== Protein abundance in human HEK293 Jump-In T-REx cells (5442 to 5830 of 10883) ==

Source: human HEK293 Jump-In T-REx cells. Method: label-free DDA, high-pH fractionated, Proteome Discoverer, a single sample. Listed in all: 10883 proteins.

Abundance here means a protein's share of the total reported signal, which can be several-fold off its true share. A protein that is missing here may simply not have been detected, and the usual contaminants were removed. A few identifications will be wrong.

  CRCP [O75575]  13 ppm
  PCIF1 [Q9H4Z3]  13 ppm
  RAB4B [P61018]  13 ppm
  RAD51 [Q06609]  13 ppm
  CA5B [Q9Y2D0]  13 ppm
  BBX [Q8WY36]  13 ppm
  CCDC18 [Q5T9S5]  13 ppm
  MAU2 [Q9Y6X3]  13 ppm
  FBXO5 [Q9UKT4]  13 ppm
  IRAK4 [Q9NWZ3]  13 ppm
  MPHOSPH6 [Q99547]  13 ppm
  FAM107B [Q9H098]  13 ppm
  PAGR1 [Q9BTK6]  13 ppm
  DAGLB [Q8NCG7]  13 ppm
  DPEP1 [P16444]  13 ppm
  UBR3 [Q6ZT12]  13 ppm
  PAIP2 [Q9BPZ3]  13 ppm
  OARD1 [Q9Y530]  13 ppm
  ELF1 [P32519]  13 ppm
  LPGAT1 [Q92604]  13 ppm
  KCTD20 [Q7Z5Y7]  13 ppm
  RBM45 [Q8IUH3]  13 ppm
  CAMK2G [Q13555]  13 ppm
  RBM20 [Q5T481]  13 ppm
  TPRG1L [Q5T0D9]  13 ppm
  TEFM [Q96QE5]  13 ppm
  SLC27A3 [Q5K4L6]  13 ppm
  CNPY4 [Q8N129]  13 ppm
  SNX13 [Q9Y5W8]  13 ppm
  RASSF3 [Q86WH2]  13 ppm
  ABHD6 [Q9BV23]  13 ppm
  VGLL4 [Q14135]  13 ppm
  MAP3K6 [O95382]  13 ppm
  PLEKHF1 [Q96S99]  13 ppm
  GLTP [Q9NZD2]  13 ppm
  SYVN1 [Q86TM6]  13 ppm
  INTS8 [Q75QN2]  13 ppm
  KDM2B [Q8NHM5]  13 ppm
  ARMCX3 [Q9UH62]  13 ppm
  AP1S2 [P56377]  13 ppm
  BLOC1S4 [Q9NUP1]  13 ppm
  FHIT [P49789]  13 ppm
  NFIX [Q14938]  13 ppm
  HOXA10 [P31260]  13 ppm
  ZFP36L2 [P47974]  13 ppm
  PTEN [P60484]  13 ppm
  TRIM47 [Q96LD4]  13 ppm
  TNS3 [Q68CZ2]  13 ppm
  NCAPH2 [Q6IBW4]  13 ppm
  FTSJ1 [Q9UET6]  13 ppm
  CBX6 [O95503]  13 ppm
  USP30 [Q70CQ3]  13 ppm
  SHROOM3 [Q8TF72]  13 ppm
  MED6 [O75586]  13 ppm
  CNNM2 [Q9H8M5]  13 ppm
  SPATA13 [Q96N96]  13 ppm
  UNC119 [Q13432]  13 ppm
  TRAPPC14 [Q8WVR3]  13 ppm
  TACC2 [O95359]  13 ppm
  NKAP [Q8N5F7]  13 ppm
  POLR2L [P62875]  13 ppm
  ELF2 [Q15723]  13 ppm
  ZNF800 [Q2TB10]  13 ppm
  TCF12 [Q99081]  13 ppm
  WRAP73 [Q9P2S5]  13 ppm
  FAM118B [Q9BPY3]  13 ppm
  BCL9L [Q86UU0]  13 ppm
  CDKN2A [Q8N726]  13 ppm
  TUBGCP5 [Q96RT8]  13 ppm
  ATP11B [Q9Y2G3]  13 ppm
  TPRN [Q4KMQ1]  13 ppm
  ARMCX2 [Q7L311]  13 ppm
  ITPKC [Q96DU7]  13 ppm
  ZMYM1 [Q5SVZ6]  13 ppm
  KIF16B [Q96L93]  13 ppm
  COMMD8 [Q9NX08]  12 ppm
  EXTL3 [O43909]  12 ppm
  TATDN3 [Q17R31]  12 ppm
  H1-6 [P22492]  12 ppm
  FANCB [Q8NB91]  12 ppm
  TYW3 [Q6IPR3]  12 ppm
  MTNAP1 [Q9BSJ5]  12 ppm
  NARS2 [Q96I59]  12 ppm
  GBA2 [Q9HCG7]  12 ppm
  GLCE [O94923]  12 ppm
  PRKG1 [Q13976]  12 ppm
  AP3S2 [P59780]  12 ppm
  MPP2 [Q14168]  12 ppm
  TEP1 [Q99973]  12 ppm
  FBXL15 [Q9H469]  12 ppm
  LIMK1 [P53667]  12 ppm
  CXorf38 [Q8TB03]  12 ppm
  MED8 [Q96G25]  12 ppm
  RTTN [Q86VV8]  12 ppm
  MICAL1 [Q8TDZ2]  12 ppm
  SMG5 [Q9UPR3]  12 ppm
  NLRX1 [Q86UT6]  12 ppm
  PAFAH2 [Q99487]  12 ppm
  UBE3D [Q7Z6J8]  12 ppm
  R3HCC1 [Q9Y3T6]  12 ppm
  GPALPP1 [Q8IXQ4]  12 ppm
  DPH7 [Q9BTV6]  12 ppm
  SMIM12 [Q96EX1]  12 ppm
  RCCD1 [A6NED2]  12 ppm
  ALG13 [Q9NP73]  12 ppm
  DR1 [Q01658]  12 ppm
  PIP4K2B [P78356]  12 ppm
  CLGN [O14967]  12 ppm
  SLAIN1 [Q8ND83]  12 ppm
  TMEM87A [Q8NBN3]  12 ppm
  CRBN [Q96SW2]  12 ppm
  ANKRD44 [Q8N8A2]  12 ppm
  PAN3 [Q58A45]  12 ppm
  SPINT1 [O43278]  12 ppm
  CLMN [Q96JQ2]  12 ppm
  INTS12 [Q96CB8]  12 ppm
  MCL1 [Q07820]  12 ppm
  RNFT1 [Q5M7Z0]  12 ppm
  TRADD [Q15628]  12 ppm
  ST7 [Q9NRC1]  12 ppm
  VAMP3 [Q15836]  12 ppm
  MAPT [P10636]  12 ppm
  SPRYD7 [Q5W111]  12 ppm
  RNF138 [Q8WVD3]  12 ppm
  C6orf120 [Q7Z4R8]  12 ppm
  SUFU [Q9UMX1]  12 ppm
  SAC3D1 [A6NKF1]  12 ppm
  EPB41L1 [Q9H4G0]  12 ppm
  FAM83D [Q9H4H8]  12 ppm
  PHYKPL [Q8IUZ5]  12 ppm
  ZNF358 [Q9NW07]  12 ppm
  ATL1 [Q8WXF7]  12 ppm
  NBEA [Q8NFP9]  12 ppm
  EEF1AKMT4 [P0DPD7]  12 ppm
  WDR20 [Q8TBZ3]  12 ppm
  GSTM4 [Q03013]  12 ppm
  NFIB [O00712]  12 ppm
  DTX2 [Q86UW9]  12 ppm
  MCRS1 [Q96EZ8]  12 ppm
  PEX11B [O96011]  12 ppm
  DTWD2 [Q8NBA8]  12 ppm
  HELB [Q8NG08]  12 ppm
  CHN1 [P15882]  12 ppm
  DUSP23 [Q9BVJ7]  12 ppm
  METTL17 [Q9H7H0]  12 ppm
  PYCARD [Q9ULZ3]  12 ppm
  CBX4 [O00257]  12 ppm
  UBE2D2 [P62837]  12 ppm
  IVL [P07476]  12 ppm
  TLK1 [Q9UKI8]  12 ppm
  CNTN1 [Q12860]  12 ppm
  PLEKHM2 [Q8IWE5]  12 ppm
  NBR1 [Q14596]  12 ppm
  CCP110 [O43303]  12 ppm
  ZNF317 [Q96PQ6]  12 ppm
  CCDC9 [Q9Y3X0]  12 ppm
  JUN [P05412]  12 ppm
  CDC7 [O00311]  12 ppm
  HJURP [Q8NCD3]  12 ppm
  FLCN [Q8NFG4]  12 ppm
  C1GALT1 [Q9NS00]  12 ppm
  TOM1L2 [Q6ZVM7]  12 ppm
  FOXRED2 [Q8IWF2]  12 ppm
  ATPAF2 [Q8N5M1]  12 ppm
  TMED3 [Q9Y3Q3]  12 ppm
  HSDL1 [Q3SXM5]  12 ppm
  KYAT1 [Q16773]  12 ppm
  RALGPS2 [Q86X27]  12 ppm
  RCOR3 [Q9P2K3]  12 ppm
  RNF220 [Q5VTB9]  12 ppm
  MUL1 [Q969V5]  12 ppm
  NDST1 [P52848]  12 ppm
  MBNL1 [Q9NR56]  12 ppm
  IP6K1 [Q92551]  12 ppm
  COMMD4 [Q9H0A8]  12 ppm
  DPH2 [Q9BQC3]  12 ppm
  ZHX1 [Q9UKY1]  12 ppm
  TFDP1 [Q14186]  12 ppm
  TGS1 [Q96RS0]  12 ppm
  RPAIN [Q86UA6]  12 ppm
  SGPP1 [Q9BX95]  12 ppm
  SLC35F6 [Q8N357]  12 ppm
  NDE1 [Q9NXR1]  12 ppm
  CRABP1 [P29762]  12 ppm
  GALK2 [Q01415]  12 ppm
  NFATC2 [Q13469]  12 ppm
  ZBTB48 [P10074]  12 ppm
  PCGF6 [Q9BYE7]  12 ppm
  NSMCE1 [Q8WV22]  12 ppm
  CADM4 [Q8NFZ8]  12 ppm
  DCLK1 [O15075]  12 ppm
  SELENOH [Q8IZQ5]  12 ppm
  DYNC2I1 [Q8WVS4]  12 ppm
  CENPQ [Q7L2Z9]  12 ppm
  THAP11 [Q96EK4]  12 ppm
  GCAT [O75600]  12 ppm
  RAB2B [Q8WUD1]  12 ppm
  GTF2A2 [P52657]  12 ppm
  SEC14L1 [Q92503]  12 ppm
  TTLL4 [Q14679]  12 ppm
  ESCO2 [Q56NI9]  12 ppm
  UGT8 [Q16880]  12 ppm
  NARF [Q9UHQ1]  12 ppm
  SEPTIN3 [Q9UH03]  12 ppm
  RFT1 [Q96AA3]  12 ppm
  LCMT2 [O60294]  12 ppm
  POC5 [Q8NA72]  12 ppm
  PLAT [P00750]  12 ppm
  TDP1 [Q9NUW8]  12 ppm
  TENM3 [Q9P273]  12 ppm
  MIEF1 [Q9NQG6]  12 ppm
  WBP4 [O75554]  12 ppm
  KHK [P50053]  12 ppm
  NCOA3 [Q9Y6Q9]  12 ppm
  LAD1 [O00515]  12 ppm
  DENND11 [A4D1U4]  12 ppm
  PIAS1 [O75925]  11 ppm
  SIRT6 [Q8N6T7]  11 ppm
  KANSL3 [Q9P2N6]  11 ppm
  OXNAD1 [Q96HP4]  11 ppm
  FEZ2 [Q9UHY8]  11 ppm
  ELAPOR2 [A8MWY0]  11 ppm
  GDE1 [Q9NZC3]  11 ppm
  ARHGAP44 [Q17R89]  11 ppm
  SETD1B [Q9UPS6]  11 ppm
  FAM76A [Q8TAV0]  11 ppm
  CYSTM1 [Q9H1C7]  11 ppm
  PNPLA2 [Q96AD5]  11 ppm
  MTIF3 [Q9H2K0]  11 ppm
  ISCA1 [Q9BUE6]  11 ppm
  UTP23 [Q9BRU9]  11 ppm
  TTC39C [Q8N584]  11 ppm
  CDC37L1 [Q7L3B6]  11 ppm
  ARHGAP11A [Q6P4F7]  11 ppm
  MT-ND4 [P03905]  11 ppm
  ACTBL2 [Q562R1]  11 ppm
  C18orf21 [Q32NC0]  11 ppm
  RSAD1 [Q9HA92]  11 ppm
  CSNK1G3 [Q9Y6M4]  11 ppm
  RANGRF [Q9HD47]  11 ppm
  SSNA1 [O43805]  11 ppm
  RPP14 [O95059]  11 ppm
  RPE [Q96AT9]  11 ppm
  MTMR10 [Q9NXD2]  11 ppm
  SLC25A46 [Q96AG3]  11 ppm
  PHF12 [Q96QT6]  11 ppm
  NCOA6 [Q14686]  11 ppm
  IGSF1 [Q8N6C5]  11 ppm
  MICAL2 [O94851]  11 ppm
  TPRKB [Q9Y3C4]  11 ppm
  TMEM70 [Q9BUB7]  11 ppm
  MSRA [Q9UJ68]  11 ppm
  IQSEC2 [Q5JU85]  11 ppm
  SEC14L2 [O76054]  11 ppm
  CENPU [Q71F23]  11 ppm
  APBB1 [O00213]  11 ppm
  ISOC2 [Q96AB3]  11 ppm
  CD151 [P48509]  11 ppm
  SSR3 [Q9UNL2]  11 ppm
  OSBPL2 [Q9H1P3]  11 ppm
  INO80 [Q9ULG1]  11 ppm
  FBH1 [Q8NFZ0]  11 ppm
  MACROD1 [Q9BQ69]  11 ppm
  DSCC1 [Q9BVC3]  11 ppm
  CUTA [O60888]  11 ppm
  ARK2N [Q96B23]  11 ppm
  GLRX [P35754]  11 ppm
  ARHGEF40 [Q8TER5]  11 ppm
  PANK2 [Q9BZ23]  11 ppm
  SIPA1 [Q96FS4]  11 ppm
  KIAA0930 [Q6ICG6]  11 ppm
  FNIP1 [Q8TF40]  11 ppm
  RWDD4 [Q6NW29]  11 ppm
  DERL1 [Q9BUN8]  11 ppm
  NUDT15 [Q9NV35]  11 ppm
  LRRC20 [Q8TCA0]  11 ppm
  ODF2 [Q5BJF6]  11 ppm
  FAM171A1 [Q5VUB5]  11 ppm
  JADE2 [Q9NQC1]  11 ppm
  TBC1D23 [Q9NUY8]  11 ppm
  JCAD [Q9P266]  11 ppm
  WEE1 [P30291]  11 ppm
  MEX3D [Q86XN8]  11 ppm
  REXO1 [Q8N1G1]  11 ppm
  MARVELD2 [Q8N4S9]  11 ppm
  SELENOS [Q9BQE4]  11 ppm
  ENDOD1 [O94919]  11 ppm
  LRIF1 [Q5T3J3]  11 ppm
  PDK1 [Q15118]  11 ppm
  CKS1B [P61024]  11 ppm
  TADA1 [Q96BN2]  11 ppm
  TRAPPC4 [Q9Y296]  11 ppm
  G6PC3 [Q9BUM1]  11 ppm
  STK11IP [Q8N1F8]  11 ppm
  CRIPT [Q9P021]  11 ppm
  PPP2R2D [Q66LE6]  11 ppm
  KCTD9 [Q7L273]  11 ppm
  L3MBTL3 [Q96JM7]  11 ppm
  PACS2 [Q86VP3]  11 ppm
  ACTR6 [Q9GZN1]  11 ppm
  CEP44 [Q9C0F1]  11 ppm
  GLI3 [P10071]  11 ppm
  NOPCHAP1 [Q8N5I9]  11 ppm
  RAP2C [Q9Y3L5]  11 ppm
  TOLLIP [Q9H0E2]  11 ppm
  LAMB2 [P55268]  11 ppm
  SELENON [Q9NZV5]  11 ppm
  CDO1 [Q16878]  11 ppm
  CALCOCO1 [Q9P1Z2]  11 ppm
  RABIF [P47224]  11 ppm
  ZNF227 [Q86WZ6]  11 ppm
  PIK3CA [P42336]  11 ppm
  CANT1 [Q8WVQ1]  11 ppm
  EXT2 [Q93063]  11 ppm
  ITPRIP [Q8IWB1]  11 ppm
  CLCN3 [P51790]  11 ppm
  GSTA4 [O15217]  11 ppm
  ZNF444 [Q8N0Y2]  11 ppm
  MBTD1 [Q05BQ5]  11 ppm
  RNF13 [O43567]  11 ppm
  MECR [Q9BV79]  11 ppm
  FADD [Q13158]  11 ppm
  MYO10 [Q9HD67]  11 ppm
  CHM [P24386]  11 ppm
  RSRC1 [Q96IZ7]  11 ppm
  TNRC18 [O15417]  11 ppm
  SLC39A10 [Q9ULF5]  11 ppm
  ANKRD46 [Q86W74]  11 ppm
  RNASET2 [O00584]  11 ppm
  CCDC77 [Q9BR77]  11 ppm
  CINP [Q9BW66]  11 ppm
  LGALS8 [O00214]  11 ppm
  ZNF668 [Q96K58]  11 ppm
  PTPMT1 [Q8WUK0]  11 ppm
  SERPINB5 [P36952]  11 ppm
  FNTB [P49356]  11 ppm
  VPS39 [Q96JC1]  11 ppm
  LARP6 [Q9BRS8]  11 ppm
  CRTC1 [Q6UUV9]  11 ppm
  HID1 [Q8IV36]  11 ppm
  CASZ1 [Q86V15]  11 ppm
  CD46 [P15529]  11 ppm
  PRKD1 [Q15139]  11 ppm
  NFAT5 [O94916]  11 ppm
  STXBP6 [Q8NFX7]  11 ppm
  POMT1 [Q9Y6A1]  11 ppm
  HECW2 [Q9P2P5]  11 ppm
  PCTP [Q9UKL6]  11 ppm
  ERCC6 [Q03468]  11 ppm
  FANCF [Q9NPI8]  11 ppm
  PLEKHA3 [Q9HB20]  11 ppm
  PDLIM3 [Q53GG5]  11 ppm
  TCP11L1 [Q9NUJ3]  11 ppm
  SENP5 [Q96HI0]  11 ppm
  MAP3K21 [Q5TCX8]  11 ppm
  ZBTB14 [O43829]  11 ppm
  GNB4 [Q9HAV0]  11 ppm
  NCKAP5L [Q9HCH0]  11 ppm
  SKA2 [Q8WVK7]  11 ppm
  MTERF1 [Q99551]  11 ppm
  PPP1R9A [Q9ULJ8]  11 ppm
  MTFR1L [Q9H019]  11 ppm
  GTF2H3 [Q13889]  11 ppm
  H3-3A [P84243]  11 ppm
  SIX4 [Q9UIU6]  11 ppm
  ZSCAN18 [Q8TBC5]  11 ppm
  HOMER2 [Q9NSB8]  11 ppm
  KLHL7 [Q8IXQ5]  11 ppm
  ZNF48 [Q96MX3]  11 ppm
  PTMS [P20962]  11 ppm
  MIX23 [Q4VC31]  11 ppm
  CERCAM [Q5T4B2]  11 ppm
  TRIM16 [O95361]  11 ppm
  CHD6 [Q8TD26]  11 ppm
  TRIM9 [Q9C026]  11 ppm
  RAB8B [Q92930]  11 ppm
  PGK2 [P07205]  11 ppm
  CYP2S1 [Q96SQ9]  11 ppm
  RRAGC [Q9HB90]  11 ppm
  MACO1 [Q8N5G2]  11 ppm
  TMEM205 [Q6UW68]  11 ppm
  MAGEA3 [P43357]  11 ppm
  BTD [P43251]  11 ppm
  REV3L [O60673]  11 ppm
  DYNLRB1 [Q9NP97]  11 ppm
  ALG6 [Q9Y672]  11 ppm
  SDHAF3 [Q9NRP4]  11 ppm
  GPRIN1 [Q7Z2K8]  11 ppm
  RBMX2 [Q9Y388]  10 ppm